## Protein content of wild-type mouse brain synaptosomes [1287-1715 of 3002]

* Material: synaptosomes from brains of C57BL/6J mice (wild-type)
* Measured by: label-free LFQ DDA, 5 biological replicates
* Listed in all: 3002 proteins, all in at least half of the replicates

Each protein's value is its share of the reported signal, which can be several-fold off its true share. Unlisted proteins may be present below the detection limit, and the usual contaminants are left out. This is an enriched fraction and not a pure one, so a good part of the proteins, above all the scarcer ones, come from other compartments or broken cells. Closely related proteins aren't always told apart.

* Cacybp [52 ppm, known location: nucleus and cytoplasm]
* Serpinb6 [52 ppm, known location: cytoplasm]
* Fn3krp [52 ppm]
* Mtfp1 [52 ppm, known location: mitochondrion]
* Pllp [52 ppm, known location: membrane and cell membrane]
* Rgs6 [52 ppm, known location: cytoplasm and cytosol]
* Cops5 [52 ppm, known location: cytoplasm and cytosol]
* Rpl3 [51 ppm, known location: nucleus and nucleolus]
* Ube2m [51 ppm]
* Uchl3 [51 ppm, known location: cytoplasm]
* Fbxl16 [51 ppm]
* Txnl1 [51 ppm, known location: cytoplasm and nucleus]
* Dtd1 [51 ppm, known location: nucleus and cytoplasm]
* Gripap1 [51 ppm, known location: early endosome membrane and recycling endosome membrane]
* Pip4k2a [51 ppm, known location: cell membrane and nucleus]
* Tmsb4x [51 ppm, known location: cytoplasm and cytoskeleton]
* Vps13c [51 ppm, known location: mitochondrion and lipid droplet]
* Ptprn2 [51 ppm, known location: cytoplasmic vesicle and secretory vesicle membrane]
* Acad8 [50 ppm, known location: mitochondrion]
* Lin7c [50 ppm, known location: cell membrane and basolateral cell membrane]
* Glg1 [50 ppm, known location: cell membrane and Golgi]
* Sh3gl3 [50 ppm, known location: cytoplasm and early endosome membrane]
* Pld3 [50 ppm, known location: endoplasmic reticulum and lysosome]
* Fkbp8 [50 ppm, known location: mitochondrion]
* Appl1 [50 ppm, known location: early endosome membrane and nucleus]
* Igsf21 [50 ppm, known location: postsynaptic cell membrane]
* Asap1 [50 ppm, known location: cytoplasm and membrane]
* Arhgap44 [50 ppm, known location: cell projection and dendritic spine]
* Cyb5a [50 ppm, known location: endoplasmic reticulum and microsome membrane]
* Fkbp4 [50 ppm, known location: cytoplasm and cytosol]
* Acot11 [49 ppm, known location: mitochondrion and cytoplasm]
* Ppt1 [49 ppm, known location: lysosome and secreted]
* Pitpnm1 [49 ppm, known location: cytoplasm and Golgi]
* Mpi [49 ppm, known location: cytoplasm]
* Sgta [49 ppm, known location: cytoplasm and nucleus]
* Cul5 [49 ppm, known location: nucleus]
* Srm [49 ppm]
* Plcl2 [49 ppm, known location: cytoplasm]
* Sh3gl1 [49 ppm, known location: cytoplasm and early endosome membrane]
* Rps3 [49 ppm, known location: cytoplasm and nucleus]
* Adgrb3 [49 ppm, known location: cell membrane]
* Xpnpep1 [49 ppm, known location: cytoplasm and cytosol]
* Cmpk2 [49 ppm, known location: mitochondrion]
* Strn4 [48 ppm, known location: cytoplasm and membrane]
* Cdipt [48 ppm, known location: endoplasmic reticulum and cell membrane]
* Cyfip1 [48 ppm, known location: cytoplasm and perinuclear region]
* Myh14 [48 ppm]
* Cdc42bpb [48 ppm, known location: cytoplasm and cell membrane]
* Nedd8 [48 ppm, known location: nucleus]
* Gpc1 [48 ppm, known location: cell membrane and endosome]
* Cryz [48 ppm, known location: cytoplasm]
* Ppp2r5c [48 ppm, known location: nucleus and chromosome]
* Rad23b [48 ppm, known location: nucleus and cytoplasm]
* Frrs1l [48 ppm, known location: cell membrane and synapse]
* Psmc2 [48 ppm, known location: cytoplasm]
* Ak2 [48 ppm, known location: mitochondrion]
* Ckap4 [47 ppm, known location: endoplasmic reticulum and cell membrane]
* Prkar1a [47 ppm, known location: cell membrane]
* Chmp4b [47 ppm, known location: cytoplasm and cytosol]
* Rnh1 [47 ppm, known location: cytoplasm and nucleus]
* Aldh3a2 [47 ppm, known location: membrane and microsome membrane]
* Fkbp2 [47 ppm, known location: endoplasmic reticulum]
* Sri [47 ppm, known location: cytoplasm and sarcoplasmic reticulum membrane]
* Tmem11 [47 ppm, known location: mitochondrion]
* Pam [46 ppm, known location: cytoplasmic vesicle and secretory vesicle membrane]
* Xpo1 [46 ppm, known location: cytoplasm and nucleus]
* Rdh14 [46 ppm]
* Nudc [46 ppm, known location: cytoplasm and cytoskeleton]
* Snx2 [46 ppm, known location: early endosome membrane and cell projection]
* Scamp3 [46 ppm, known location: membrane]
* Uggt1 [46 ppm, known location: endoplasmic reticulum]
* Tmed10 [46 ppm, known location: endoplasmic reticulum and Golgi]
* Pdcd6 [46 ppm, known location: endoplasmic reticulum and cytoplasmic vesicle]
* Psma3 [46 ppm, known location: cytoplasm and nucleus]
* Slc9a1 [46 ppm, known location: cell membrane and basolateral cell membrane]
* Bcl2l13 [46 ppm, known location: mitochondrion]
* Acbd6 [46 ppm, found in 4 of 5, known location: cytoplasm and nucleus]
* Jam3 [45 ppm, known location: cell membrane and cell junction]
* Mtor [45 ppm, known location: lysosome and endoplasmic reticulum]
* Nt5c [45 ppm, known location: cytoplasm]
* Cat [45 ppm, known location: peroxisome]
* Yars1 [45 ppm, known location: cytoplasm and nucleus]
* Arl8b [45 ppm, known location: late endosome membrane and lysosome]
* Rps3a [45 ppm, known location: cytoplasm and nucleus]
* Stk39 [45 ppm, known location: cytoplasm and nucleus]
* Ipo7 [45 ppm, known location: cytoplasm and nucleus]
* Nap1l4 [45 ppm, known location: nucleus and cytoplasm]
* Hapln1 [45 ppm, known location: secreted and extracellular space]
* Pdpr [45 ppm, known location: mitochondrion]
* Mpp3 [45 ppm, known location: apical cell membrane and cell membrane]
* Ppp1cc [45 ppm, known location: cytoplasm and nucleus]
* Dctn4 [45 ppm, known location: cytoplasm and cytoskeleton]
* Dync1i2 [45 ppm, known location: cytoplasm and cytoskeleton]
* Gabrg2 [45 ppm, known location: postsynaptic cell membrane and cell membrane]
* Pakap [44 ppm, known location: apical cell membrane]
* Dnpep [44 ppm, known location: cytoplasm]
* H1-4/H1-2 [44 ppm, known location: nucleus and chromosome]
* Eif4b [44 ppm]
* Hip1r [44 ppm, known location: cytoplasm and perinuclear region]
* Ttn [44 ppm, found in 4 of 5, known location: cytoplasm and nucleus]
* Nedd4l [44 ppm, known location: cytoplasm and Golgi]
* Nln [44 ppm, known location: mitochondrion and cytoplasm]
* Rab39a [44 ppm, known location: cell membrane and cytoplasmic vesicle]
* Sar1b [44 ppm, known location: endoplasmic reticulum and Golgi]
* Snx12 [44 ppm, known location: membrane]
* Scn1b [44 ppm, known location: cell membrane and perikaryon]
* Pacsin2 [44 ppm, known location: cytoplasm and cytoskeleton]
* Osbpl8 [44 ppm, known location: endoplasmic reticulum and nucleus]
* Ubqln1 [44 ppm, known location: nucleus and cytoplasm]
* Acox1 [44 ppm, known location: peroxisome]
* Arhgap32 [44 ppm, known location: postsynaptic density and cell projection]
* Chl1 [44 ppm, known location: cell membrane and secreted]
* Gstz1 [44 ppm, known location: cytoplasm]
* Calu [44 ppm, known location: endoplasmic reticulum and Golgi]
* Prpsap2 [44 ppm]
* Twf1 [43 ppm, known location: cytoplasm and cytoskeleton]
* Micu1 [43 ppm, known location: mitochondrion]
* Rpl4 [43 ppm, known location: cytoplasm]
* Acyp1 [43 ppm]
* Impact [43 ppm, known location: cytoplasm]
* Psmd12 [43 ppm]
* Psmd6 [43 ppm]
* Dars1 [43 ppm, known location: cytoplasm]
* Abcd3 [43 ppm, known location: peroxisome]
* Epdr1 [42 ppm, known location: lysosome and secreted]
* Kcnd2 [42 ppm, known location: cell membrane and cell projection]
* Dip2b [42 ppm, known location: cell projection and dendrite]
* Lgi3 [42 ppm, known location: secreted and cytoplasmic vesicle]
* Cul2 [42 ppm, known location: nucleus]
* Trim3 [42 ppm, known location: cytoplasm and early endosome]
* Elfn2 [42 ppm, known location: membrane]
* Gsk3a [42 ppm]
* Gak [42 ppm, known location: cytoplasm and perinuclear region]
* Rab12 [42 ppm, known location: recycling endosome membrane and lysosome]
* Bckdha [42 ppm, known location: mitochondrion]
* Glrx3 [42 ppm, known location: cytoplasm and cytosol]
* Gfm1 [42 ppm, known location: mitochondrion]
* Dtna [42 ppm, known location: cytoplasm and synapse]
* Rps4x [42 ppm, known location: cytoplasm and nucleus]
* Agfg1 [42 ppm, known location: nucleus and cytoplasmic vesicle]
* Atad5 [41 ppm, found in 4 of 5, known location: nucleus]
* Tfrc [41 ppm, known location: cell membrane and melanosome]
* Psmd3 [41 ppm]
* Rida [41 ppm, known location: cytoplasm and nucleus]
* Prkcsh [41 ppm, known location: endoplasmic reticulum]
* Tmx2 [41 ppm, known location: endoplasmic reticulum and mitochondrion]
* Fyn [41 ppm, known location: cytoplasm and nucleus]
* Ndufb2 [41 ppm, known location: mitochondrion]
* Snx4 [41 ppm, known location: early endosome and early endosome membrane]
* Pdk1 [41 ppm, known location: mitochondrion]
* Ube2d3 [41 ppm, known location: cell membrane and endosome membrane]
* Gucy1b1 [41 ppm, known location: cytoplasm]
* Dpp3 [41 ppm, known location: cytoplasm and cytosol]
* Mcee [41 ppm, known location: mitochondrion]
* Gspt1/Gspt2 [41 ppm]
* Adsl [41 ppm]
* Rbbp9 [41 ppm]
* Numbl [41 ppm, known location: cytoplasm]
* Pcyt2 [41 ppm]
* Acss1 [41 ppm, known location: mitochondrion]
* Tubb6 [41 ppm, known location: cytoplasm and cytoskeleton]
* Nutf2 [41 ppm, known location: cytoplasm and cytosol]
* Wasf3 [40 ppm, known location: cytoplasm and cytoskeleton]
* Rab4b [40 ppm, known location: cell membrane and early endosome membrane]
* Pitpnm2 [40 ppm, known location: endomembrane system and cytoplasm]
* Gart [40 ppm]
* Eci2 [40 ppm, known location: mitochondrion and peroxisome]
* Ddost [40 ppm, known location: endoplasmic reticulum]
* Dctn3 [40 ppm, known location: cytoplasm and cytoskeleton]
* Snx1 [40 ppm, known location: endosome membrane and Golgi]
* Camk4 [40 ppm, known location: cytoplasm and nucleus]
* Atp6v1g1 [40 ppm, known location: apical cell membrane]
* Gnai3 [40 ppm, known location: cytoplasm and cell membrane]
* Rpsa [40 ppm, known location: cell membrane and cytoplasm]
* Adss2 [40 ppm, known location: cytoplasm and mitochondrion]
* Rab8a [40 ppm, known location: cell membrane and Golgi]
* Acp1 [40 ppm, known location: cytoplasm]
* Gldc [40 ppm, known location: mitochondrion]
* Abhd11 [40 ppm, known location: mitochondrion]
* Rpl7a [40 ppm, known location: cytoplasm]
* Rasgrf2 [40 ppm, known location: cytoplasm and cell membrane]
* Vcpip1 [40 ppm, known location: nucleus and cytoplasm]
* Rpl6 [39 ppm, known location: cytoplasm and cytosol]
* Osbp [39 ppm, known location: cytoplasm and cytosol]
* Nfu1 [39 ppm, known location: mitochondrion and cytoplasm]
* Phpt1 [39 ppm, known location: cytoplasm]
* Syt3 [39 ppm, known location: cell membrane and cytoplasmic vesicle]
* Gaa [39 ppm, known location: lysosome]
* Tmem163 [39 ppm, known location: cytoplasmic vesicle and secretory vesicle]
* Ptpn9 [39 ppm, known location: cytoplasm]
* Rap1gap2 [39 ppm, known location: cytoplasm]
* Setd7 [39 ppm, known location: nucleus and chromosome]
* Erp44 [39 ppm, known location: endoplasmic reticulum]
* Uba5 [39 ppm, known location: cytoplasm and nucleus]
* Smpd3 [39 ppm, known location: Golgi and cell membrane]
* Slc25a10 [39 ppm, known location: mitochondrion]
* Ajm1 [39 ppm, known location: apical cell membrane and cell projection]
* Slc6a9 [39 ppm, known location: cell membrane]
* Ssbp1 [39 ppm, known location: mitochondrion]
* Hdhd3 [39 ppm]
* Sec14l2 [39 ppm, known location: cytoplasm and nucleus]
* Akr1b8 [39 ppm, known location: cytoplasm]
* Gjc3 [39 ppm, known location: cell membrane and cell junction]
* Adprh [39 ppm]
* Magi2 [39 ppm, known location: cytoplasm and late endosome]
* Rap2a [39 ppm, known location: midbody and cell projection]
* Gabrb2 [38 ppm, known location: postsynaptic cell membrane and cell membrane]
* Stx7 [38 ppm, known location: early endosome membrane]
* Tom1 [38 ppm, known location: cytoplasm and endosome membrane]
* Pcbp2 [38 ppm, known location: nucleus and cytoplasm]
* Lrpap1 [38 ppm, known location: rough endoplasmic reticulum lumen and endoplasmic reticulum]
* Plcxd3 [38 ppm, known location: cytoplasm]
* Vps13a [38 ppm, known location: mitochondrion and endoplasmic reticulum]
* Tmx3 [38 ppm, known location: endoplasmic reticulum]
* Slc16a1 [38 ppm, known location: cell membrane and basolateral cell membrane]
* Cpne5 [38 ppm, known location: perikaryon and cell projection]
* Plxnb2 [38 ppm, known location: cell membrane]
* Slc44a2 [38 ppm, known location: cell membrane and mitochondrion]
* Capns1 [38 ppm, known location: cytoplasm and cell membrane]
* Tmem126a [38 ppm, known location: mitochondrion]
* Rplp0 [38 ppm, known location: nucleus and cytoplasm]
* Elob [38 ppm, known location: nucleus]
* Hsdl2 [38 ppm, known location: peroxisome and mitochondrion]
* Vim [38 ppm, known location: cytoplasm and cytoskeleton]
* Nit1 [38 ppm, known location: mitochondrion and cytoplasm]
* Wbp2 [38 ppm, known location: cytoplasm and nucleus]
* Psmd7 [38 ppm]
* Afdn [38 ppm, known location: cell junction and adherens junction]
* Fam131b [37 ppm]
* Sult4a1 [37 ppm, known location: cytoplasm]
* Cadps2 [37 ppm, known location: cytoplasmic vesicle membrane and synapse]
* Rpl10a [37 ppm, known location: cytoplasm]
* Tjp2 [37 ppm, known location: cell junction and adherens junction]
* Avl9 [37 ppm, known location: recycling endosome and membrane]
* Hnrnpk [37 ppm, known location: cytoplasm and nucleus]
* Gsk3b [37 ppm, known location: cytoplasm and nucleus]
* Itfg1 [37 ppm, known location: secreted and membrane]
* Lgalsl [37 ppm]
* Slc7a10 [37 ppm, known location: cell membrane]
* Txnrd1 [37 ppm, known location: cytoplasm]
* Cops8 [37 ppm, known location: cytoplasm and nucleus]
* Tbc1d10b [37 ppm, known location: cytoplasm]
* Atp6ap2 [37 ppm, known location: endoplasmic reticulum and lysosome]
* Strap [37 ppm, known location: cytoplasm and nucleus]
* Stum [37 ppm, known location: membrane]
* Slc25a51 [37 ppm, known location: mitochondrion]
* Dst [36 ppm, known location: cytoplasm and cytoskeleton]
* Acsf3 [36 ppm, known location: mitochondrion]
* Prxl2b [36 ppm, known location: cytoplasm and cytosol]
* Fam171a2 [36 ppm, known location: membrane]
* Smap2 [36 ppm, known location: cytoplasm]
* Ube2v1 [36 ppm, found in 4 of 5, known location: nucleus]
* Camkk2 [36 ppm, known location: nucleus and cytoplasm]
* Ccdc85a [36 ppm, known location: cell junction and adherens junction]
* Adk [36 ppm, known location: nucleus and cytoplasm]
* Vwa8 [36 ppm, known location: mitochondrion]
* Atox1 [36 ppm]
* Vps51 [36 ppm, known location: Golgi and recycling endosome]
* Bcan [36 ppm, known location: secreted and extracellular space]
* Vps26a [36 ppm, known location: cytoplasm and endosome membrane]
* Ptk2b [36 ppm, known location: cytoplasm and perinuclear region]
* Fhl1 [36 ppm, known location: cytoplasm and nucleus]
* Faah [36 ppm, known location: endoplasmic reticulum and Golgi]
* Gmps [36 ppm, known location: cytoplasm and cytosol]
* Ccdc127 [36 ppm]
* Mtmr1 [35 ppm, known location: cell membrane and cytoplasm]
* Sort1 [35 ppm, known location: Golgi and endosome membrane]
* Opa3 [35 ppm, known location: mitochondrion]
* Macrod1 [35 ppm, known location: nucleus]
* Ampd2 [35 ppm]
* Psmb3 [35 ppm, known location: cytoplasm and nucleus]
* Wdr48 [35 ppm, known location: nucleus and cytoplasm]
* Sh3glb1 [35 ppm, known location: cytoplasm and Golgi]
* Lrrc59 [35 ppm, known location: microsome membrane and endoplasmic reticulum]
* Gsto1 [35 ppm, known location: cytoplasm and cytosol]
* Lynx1 [35 ppm, known location: cell membrane and cell projection]
* Stam [35 ppm, known location: cytoplasm and early endosome membrane]
* Rab11fip5 [35 ppm, known location: cytoplasm and recycling endosome membrane]
* Mark1 [35 ppm, known location: cell membrane and cytoplasm]
* Capza1 [35 ppm, known location: cytoplasm and cytoskeleton]
* Wfs1 [34 ppm, known location: endoplasmic reticulum and cytoplasmic vesicle]
* Slc7a8 [34 ppm, known location: cell membrane and basolateral cell membrane]
* Cyria [34 ppm, known location: membrane]
* Mrrf [34 ppm, known location: mitochondrion]
* Tmx4 [34 ppm, known location: nucleus and endoplasmic reticulum]
* Emc1 [34 ppm, known location: endoplasmic reticulum]
* Zc2hc1a [34 ppm]
* Ppp1r2 [34 ppm]
* Htra2 [34 ppm, known location: mitochondrion]
* Nectin1 [34 ppm, known location: cell membrane and cell junction]
* Letmd1 [34 ppm, known location: mitochondrion and nucleus]
* Hgs [34 ppm, known location: cytoplasm and early endosome membrane]
* Epn2 [34 ppm, known location: cytoplasm]
* Rpl15 [34 ppm, known location: cytoplasm]
* Vps45 [33 ppm, known location: Golgi and endosome membrane]
* Cpt2 [33 ppm, known location: mitochondrion]
* Rpl10/Rpl10l [33 ppm, known location: cytoplasm]
* Map6d1 [33 ppm, known location: Golgi and cytoplasm]
* Mlc1 [33 ppm, known location: membrane and cell membrane]
* Exoc4 [33 ppm, known location: midbody and midbody ring]
* Wdr13 [33 ppm, known location: nucleus]
* Rab3gap2 [33 ppm, known location: cytoplasm and endoplasmic reticulum]
* Tbcb [33 ppm, known location: cytoplasm and cytoskeleton]
* Erc1 [33 ppm, known location: cytoplasm and cytoskeleton]
* Eef1d [33 ppm, known location: nucleus]
* Rpl12 [33 ppm, known location: cytoplasm]
* Ak5 [33 ppm, known location: cytoplasm]
* Mtdh [33 ppm, known location: endoplasmic reticulum and nucleus]
* Tnpo2 [33 ppm, known location: cytoplasm and nucleus]
* Fundc2 [33 ppm, known location: mitochondrion and nucleus]
* Nomo1 [33 ppm, known location: endoplasmic reticulum]
* Klc2 [33 ppm, known location: cytoplasm and cytoskeleton]
* Prmt8 [33 ppm, known location: cell membrane]
* Gnl1 [32 ppm]
* Timm13 [32 ppm, known location: mitochondrion]
* Rps18 [32 ppm, known location: cytoplasm]
* Ildr2 [32 ppm, known location: endoplasmic reticulum and cell junction]
* Lamp1 [32 ppm, known location: lysosome and endosome membrane]
* Rab31 [32 ppm, known location: early endosome and Golgi]
* Apool [32 ppm, known location: mitochondrion]
* Vps53 [32 ppm, known location: Golgi and endosome membrane]
* Ccny [32 ppm, known location: cell membrane]
* Inpp1 [32 ppm]
* Acsl3 [32 ppm, known location: mitochondrion and peroxisome]
* Cnr1 [32 ppm, known location: cell membrane and mitochondrion]
* Psmb7 [32 ppm, known location: cytoplasm and nucleus]
* Vta1 [32 ppm, known location: cytoplasm and endosome membrane]
* Exoc1 [32 ppm, known location: midbody and midbody ring]
* Slc7a5 [32 ppm, known location: apical cell membrane and cell membrane]
* Tsg101 [32 ppm, known location: cytoplasm and early endosome membrane]
* Psmc1 [32 ppm, known location: cytoplasm and nucleus]
* Ech1 [32 ppm, known location: mitochondrion and peroxisome]
* Pdap1 [32 ppm]
* Exoc7 [32 ppm, known location: cytoplasm and cytosol]
* Itgav [32 ppm, known location: cell membrane and cell junction]
* Mdga2 [32 ppm, known location: cell membrane]
* Mrps27 [31 ppm, known location: cytoplasm and mitochondrion]
* Agpat5 [31 ppm, known location: endoplasmic reticulum and nucleus]
* Arhgap39 [31 ppm, known location: nucleus]
* Tamm41 [31 ppm, known location: mitochondrion]
* Ktn1 [31 ppm, known location: endoplasmic reticulum]
* Ap3s1 [31 ppm, known location: Golgi and cytoplasmic vesicle membrane]
* Ephx2 [31 ppm, known location: cytoplasm and peroxisome]
* Wnk2 [31 ppm, known location: cytoplasm and cell membrane]
* Enoph1 [31 ppm, known location: cytoplasm and nucleus]
* Arhgap21 [31 ppm, known location: Golgi and cell junction]
* Lamtor1 [31 ppm, known location: lysosome and late endosome membrane]
* Chp1 [31 ppm, known location: nucleus and cytoplasm]
* Fn3k [31 ppm]
* Tomm20 [31 ppm, known location: mitochondrion]
* Rabggta [31 ppm]
* Rac3 [31 ppm, known location: cytoplasm and endomembrane system]
* Dguok [31 ppm, known location: mitochondrion and cytoplasm]
* Rplp2 [31 ppm]
* Snx27 [30 ppm, known location: early endosome membrane and cytoplasm]
* Arrb1 [30 ppm, known location: cytoplasm and nucleus]
* Sec31a [30 ppm, known location: cytoplasm and cytoplasmic vesicle]
* Fdps [30 ppm, known location: cytoplasm]
* Cisd3 [30 ppm, known location: mitochondrion]
* Nrn1 [30 ppm, known location: cell membrane and synapse]
* Nae1 [30 ppm, known location: cell membrane]
* Slc30a9 [30 ppm, known location: mitochondrion and nucleus]
* Ccdc177 [30 ppm]
* Thop1 [30 ppm, known location: cytoplasm]
* Map2k2 [30 ppm, known location: cytoplasm and membrane]
* Pitpnc1 [30 ppm, known location: cytoplasm and nucleus]
* Pnp [30 ppm, known location: cytoplasm]
* Anln [30 ppm, known location: nucleus and cytoplasm]
* S1pr1 [30 ppm, known location: cell membrane and endosome]
* Uncharacterized protein C1orf198 homolog (Q8C3W1) [30 ppm, known location: cytoplasm]
* Cttnbp2 [30 ppm, known location: cytoplasm and cell cortex]
* Traf3 [30 ppm, known location: cytoplasm and endosome]
* Slk [30 ppm, known location: cytoplasm]
* Cyld [30 ppm, known location: cytoplasm and perinuclear region]
* Rab3gap1 [30 ppm, known location: cytoplasm and endoplasmic reticulum]
* Ptprz1 [29 ppm, known location: cell membrane and secreted]
* Wipi2 [29 ppm, known location: preautophagosomal structure membrane]
* Cdh11 [29 ppm, known location: cell membrane]
* Hcn1 [29 ppm, known location: cell membrane]
* Rpl5 [29 ppm, known location: cytoplasm and nucleus]
* Pcyox1l [29 ppm, known location: secreted]
* Hexb [29 ppm, known location: lysosome and cytoplasmic vesicle]
* Bcat2 [29 ppm, known location: mitochondrion]
* Isca1 [29 ppm, known location: mitochondrion]
* Vbp1 [29 ppm, known location: cytoplasm and nucleus]
* Nit2 [29 ppm, known location: cytoplasm]
* Brinp1 [29 ppm, known location: cytoplasm]
* Cacna1b [29 ppm, known location: membrane]
* Hmgcl [29 ppm, known location: mitochondrion and peroxisome]
* Snd1 [29 ppm, known location: cytoplasm and nucleus]
* Cbr3 [29 ppm, known location: cytoplasm]
* Nmral1 [29 ppm, known location: cytoplasm and perinuclear region]
* Abhd6 [29 ppm, known location: late endosome membrane and lysosome]
* Rpl23 [29 ppm, known location: cytoplasm]
* Armc10 [29 ppm, known location: endoplasmic reticulum and mitochondrion]
* Plcl1 [29 ppm, known location: cytoplasm]
* Hint3 [29 ppm, known location: cytoplasm and nucleus]
* Slc25a42 [29 ppm, known location: mitochondrion]
* Mt3 [29 ppm]
* Nudt2 [28 ppm]
* Rab23 [28 ppm, known location: cell membrane and cytoplasm]
* Braf [28 ppm, known location: nucleus and cytoplasm]
* Exoc8 [28 ppm, known location: cytoplasm and perinuclear region]
* Pafah1b3 [28 ppm, known location: cytoplasm]
* Psmd14 [28 ppm]
* Cmtm5 [28 ppm, known location: membrane]
* Nif3l1 [28 ppm, known location: cytoplasm and nucleus]
* Prickle2 [28 ppm, known location: nucleus]
* Gfer [28 ppm, known location: mitochondrion]
* Erlin2 [28 ppm, known location: endoplasmic reticulum]
* Coasy [28 ppm, known location: cytoplasm and mitochondrion]
* Clip1 [28 ppm, known location: cytoplasm and cytoskeleton]
* Nedd4 [28 ppm, known location: cytoplasm and nucleus]
* Snta1 [28 ppm, known location: cell membrane and sarcolemma]
* Rmdn3 [28 ppm, known location: mitochondrion and cytoplasm]
* Stx6 [28 ppm, known location: Golgi and recycling endosome membrane]
* Wdfy3 [28 ppm, known location: nucleus and cytoplasm]
* Sdhd [28 ppm, found in 4 of 5, known location: mitochondrion]
* Epm2aip1 [28 ppm, known location: endoplasmic reticulum]
* Cdc42se2 [28 ppm, known location: cytoplasm and cytoskeleton]
* Rgs14 [28 ppm, known location: nucleus and pml body]
* Akap7 [28 ppm, known location: nucleus and cytoplasm]
* Cst3 [28 ppm, known location: secreted]
* Lgi2 [28 ppm, known location: secreted]
* Rpl9 [28 ppm, known location: cytoplasm]
* Vps4a [28 ppm, known location: late endosome membrane and midbody]
* Pdpk1 [28 ppm, known location: cytoplasm and nucleus]
* Mmab [27 ppm, known location: mitochondrion]
* Mpp1 [27 ppm, known location: cell membrane and cell projection]